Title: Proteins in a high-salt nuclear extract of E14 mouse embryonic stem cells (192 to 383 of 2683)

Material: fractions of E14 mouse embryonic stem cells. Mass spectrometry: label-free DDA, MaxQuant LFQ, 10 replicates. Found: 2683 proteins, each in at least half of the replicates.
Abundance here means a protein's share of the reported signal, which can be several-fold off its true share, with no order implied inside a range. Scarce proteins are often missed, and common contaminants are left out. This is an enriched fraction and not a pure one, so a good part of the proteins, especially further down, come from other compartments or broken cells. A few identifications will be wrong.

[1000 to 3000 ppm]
symbol	name
Ddx1	ATP-dependent RNA helicase DDX1
Fbl	rRNA 2'-O-methyltransferase fibrillarin
Pcna	Proliferating cell nuclear antigen
Septin11	Septin-11
Sf1	Splicing factor 1
Smc3	Structural maintenance of chromosomes protein 3
Tcea1	Transcription elongation factor A protein 1

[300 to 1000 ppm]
gene name	protein name
Abce1	ATP-binding cassette sub-family E member 1
Abcf1	ATP-binding cassette sub-family F member 1
Acin1	Apoptotic chromatin condensation inducer in the nucleus
Actl6a	Actin-like protein 6A
Actn1	Alpha-actinin-1
Actr3	Actin-related protein 3
Afdn	Afadin
Ap2a2	AP-2 complex subunit alpha-2
Ap2b1	AP-2 complex subunit beta
Arid1a	AT-rich interactive domain-containing protein 1A
Brd2	Bromodomain-containing protein 2
Brd4	Bromodomain-containing protein 4
Cacybp	Calcyclin-binding protein
Calm3/Calm2/Calm1	Calmodulin-3
Cand1	Cullin-associated NEDD8-dissociated protein 1
Caprin1	Caprin-1
Ccar1	Cell division cycle and apoptosis regulator protein 1
Cdk1	Cyclin-dependent kinase 1
Cherp	Calcium homeostasis endoplasmic reticulum protein
Cnbp	CCHC-type zinc finger nucleic acid binding protein
Cnn3	Calponin-3
Copa	Coatomer subunit alpha
Cpsf1	Cleavage and polyadenylation specificity factor subunit 1
Cpsf6	Cleavage and polyadenylation specificity factor subunit 6
Cs	Citrate synthase, mitochondrial
Csnk2a1	Casein kinase II subunit alpha
Csrp2	Cysteine and glycine-rich protein 2
Cstf2	Cleavage stimulation factor subunit 2
Ctbp2	C-terminal-binding protein 2
Ctnna1	Catenin alpha-1
Ctnnd1	Catenin delta-1
Dazap1	DAZ-associated protein 1
Ddb1	DNA damage-binding protein 1
Ddx17	Probable ATP-dependent RNA helicase DDX17
Ddx39a	ATP-dependent RNA helicase DDX39A
Ddx42	ATP-dependent RNA helicase DDX42
Ddx46	Probable ATP-dependent RNA helicase DDX46
Dhx15	ATP-dependent RNA helicase DHX15
Dis3	Exosome complex exonuclease RRP44
Dkc1	H/ACA ribonucleoprotein complex subunit DKC1
Dnajc8	DnaJ homolog subfamily C member 8
Eed	Polycomb protein EED
Eif2a	Eukaryotic translation initiation factor 2A
Eif3a	Eukaryotic translation initiation factor 3 subunit A
Eif3b	Eukaryotic translation initiation factor 3 subunit B
Eif4g1	Eukaryotic translation initiation factor 4 gamma 1
Eif5	Eukaryotic translation initiation factor 5
Eif5b	Eukaryotic translation initiation factor 5B
Enah	Protein enabled homolog
Eprs1	Bifunctional glutamate/proline--tRNA ligase
Etf1	Eukaryotic peptide chain release factor subunit 1
Ezr	Ezrin
Farsa	Phenylalanine--tRNA ligase alpha subunit
Farsb	Phenylalanine--tRNA ligase beta subunit
Fkbp3	Peptidyl-prolyl cis-trans isomerase FKBP3
Fn1	Fibronectin
Fscn1	Fascin
Gtf2i	General transcription factor II-I
H1-3	Histone H1.3
H3c2	Histone H3.2
Hdgf	Hepatoma-derived growth factor
Hnrnpul2	Heterogeneous nuclear ribonucleoprotein U-like protein 2
Hsp90b1	Endoplasmin
Impdh2	Inosine-5'-monophosphate dehydrogenase 2
Kdm1a	Lysine-specific histone demethylase 1A
Khdrbs1	KH domain-containing, RNA-binding, signal transduction-associated protein 1
Kif2c	Kinesin-like protein KIF2C
Kifc1	Kinesin-like protein KIFC1
L1td1	LINE-1 type transposase domain-containing protein 1
Ldha	L-lactate dehydrogenase A chain
Lig1	DNA ligase 1
Lig3	DNA ligase 3
Lrpprc	Leucine-rich PPR motif-containing protein, mitochondrial
Lrrc59	Leucine-rich repeat-containing protein 59
LRWD1	Leucine-rich repeat and WD repeat-containing protein 1
Luc7l3	Luc7-like protein 3
Macf1	Microtubule-actin cross-linking factor 1, isoforms 1/2/3/4
Map4	Microtubule-associated protein 4
Mapre1	Microtubule-associated protein RP/EB family member 1
Mcm2	DNA replication licensing factor MCM2
Mcm3	DNA replication licensing factor MCM3
Mcm4	DNA replication licensing factor MCM4
Mcm5	DNA replication licensing factor MCM5
Mcm6	DNA replication licensing factor MCM6
Mcm7	DNA replication licensing factor MCM7
Mdc1	Mediator of DNA damage checkpoint protein 1
Morc3	MORC family CW-type zinc finger protein 3
Mta2	Metastasis-associated protein MTA2
Mthfd1	C-1-tetrahydrofolate synthase, cytoplasmic
Mthfd1l	Monofunctional C1-tetrahydrofolate synthase, mitochondrial
Mtrex	Exosome RNA helicase MTR4
Naca	Nascent polypeptide-associated complex subunit alpha
Nap1l1	Nucleosome assembly protein 1-like 1
Ncapd2	Condensin complex subunit 1
Nme1	Nucleoside diphosphate kinase A
Nop58	Nucleolar protein 58
Nsd1	Histone-lysine N-methyltransferase, H3 lysine-36 specific
Nudt21	Cleavage and polyadenylation specificity factor subunit 5
Nup133	Nuclear pore complex protein Nup133
Nup155	Nuclear pore complex protein Nup155
Nup93	Nuclear pore complex protein Nup93
Nup98	Nuclear pore complex protein Nup98-Nup96
Nxf1	Nuclear RNA export factor 1
Ogt	UDP-N-acetylglucosamine--peptide N-acetylglucosaminyltransferase 110 kDa subunit
P4hb	Protein disulfide-isomerase
Pdia6	Protein disulfide-isomerase A6
Pds5a	Sister chromatid cohesion protein PDS5 homolog A
Pfn1	Profilin-1
Pgk1	Phosphoglycerate kinase 1
Plrg1	Pleiotropic regulator 1
Polr1a	DNA-directed RNA polymerase I subunit RPA1
Ppp1r12a	Protein phosphatase 1 regulatory subunit 12A
Ppp2r1a	Serine/threonine-protein phosphatase 2A 65 kDa regulatory subunit A alpha isoform
Prpf4	U4/U6 small nuclear ribonucleoprotein Prp4
Prpf40a	Pre-mRNA-processing factor 40 homolog A
Prpf6	Pre-mRNA-processing factor 6
Pspc1	Paraspeckle component 1
Pycr2	Pyrroline-5-carboxylate reductase 2
Rad50	DNA repair protein RAD50
Raly	RNA-binding protein Raly
Rangap1	Ran GTPase-activating protein 1
Rbbp7	Histone-binding protein RBBP7
Rbm14	RNA-binding protein 14
Rbm3	RNA-binding protein 3
Rbm39	RNA-binding protein 39
Rpl3	Large ribosomal subunit protein uL3
Rpl4	Large ribosomal subunit protein uL4
Rplp2	Large ribosomal subunit protein P2
Rps11	Small ribosomal subunit protein uS17
Rps12	Small ribosomal subunit protein eS12
Rps2	Small ribosomal subunit protein uS5
Rps20	Small ribosomal subunit protein uS10
Rps3a	Small ribosomal subunit protein eS1
Rps4x	Small ribosomal subunit protein eS4
Rps7	Small ribosomal subunit protein eS7
Rps8	Small ribosomal subunit protein eS8
Rps9	Small ribosomal subunit protein uS4
Rpsa	Small ribosomal subunit protein uS2
Rtcb	RNA-splicing ligase RtcB homolog
Sart1	U4/U6.U5 tri-snRNP-associated protein 1
Septin2	Septin-2
Septin9	Septin-9
Serbp1	SERPINE1 mRNA-binding protein 1
Sf3a3	Splicing factor 3A subunit 3
Slc25a5	ADP/ATP translocase 2
Smarcd1	SWI/SNF-related matrix-associated actin-dependent regulator of chromatin subfamily D member 1
Smc1a	Structural maintenance of chromosomes protein 1A
Smc4	Structural maintenance of chromosomes protein 4
Smchd1	Structural maintenance of chromosomes flexible hinge domain-containing protein 1
Snrnp40	U5 small nuclear ribonucleoprotein 40 kDa protein
Snrpa1	U2 small nuclear ribonucleoprotein A'
Snrpb	Small nuclear ribonucleoprotein-associated protein B
Snrpc	U1 small nuclear ribonucleoprotein C
Snu13	NHP2-like protein 1
Srrm1	Serine/arginine repetitive matrix protein 1
Srsf6	Serine/arginine-rich splicing factor 6
Ssb	Lupus La protein homolog
Stip1	Stress-induced-phosphoprotein 1
Sub1	Activated RNA polymerase II transcriptional coactivator p15
Sumo2	Small ubiquitin-related modifier 2
Suz12	Polycomb protein Suz12
Tagln2	Transgelin-2
Tcerg1	Transcription elongation regulator 1
Tdh	L-threonine 3-dehydrogenase, mitochondrial
Tjp1	Tight junction protein 1
Tjp2	Tight junction protein 2
Tkt	Transketolase
Tmpo	Lamina-associated polypeptide 2, isoforms alpha/zeta
Tp53bp1	TP53-binding protein 1
Tpx2	Targeting protein for Xklp2
Tra2b	Transformer-2 protein homolog beta
Tubb5	Tubulin beta-5 chain
Tufm	Elongation factor Tu, mitochondrial
U2surp	U2 snRNP-associated SURP motif-containing protein
Usp39	Ubiquitin carboxyl-terminal hydrolase 39
Utp20	Small subunit processome component 20 homolog
Vars1	Valine--tRNA ligase
Vrk1	Serine/threonine-protein kinase VRK1
Wdr5	WD repeat-containing protein 5
Xpo1	Exportin-1
Ybx1	Y-box-binding protein 1
Ywhag	14-3-3 protein gamma
Ywhaz	14-3-3 protein zeta/delta
Znf207	BUB3-interacting and GLEBS motif-containing protein ZNF207
Znf638	Zinc finger protein 638